Small VCP interacting protein (SVIP) in Macaca mulatta

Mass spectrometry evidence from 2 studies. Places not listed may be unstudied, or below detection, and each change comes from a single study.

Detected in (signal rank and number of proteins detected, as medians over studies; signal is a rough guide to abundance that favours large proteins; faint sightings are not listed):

• hypothalamus — #560 of 6100 (1 study)
• superior temporal gyrus — #800 of 6000 (1 study)
• hippocampus — #840 of 5800 (1 study)
• supramarginal gyrus — #950 of 6200 (1 study)
• frontal pole — #1000 of 6000 (1 study)
• dorsolateral prefrontal cortex — #450 of 1100 (1 study)
• entorhinal cortex — #620 of 1300 (1 study)
• primary visual cortex — #680 of 1200 (1 study)
• pituitary gland — #1800 of 7200 (1 study)
• lung — #2500 of 6200 (1 study)
• ovary — #2600 of 4400 (1 study)
• adrenal gland — #3700 of 7100 (1 study)
• liver — #3400 of 4900 (1 study)
• kidney — #3800 of 5900 (1 study)

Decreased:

• ovary of female rhesus macaques; elderly (23-27 years) vs juvenile (3 years): quantified only in juvenile (n=4)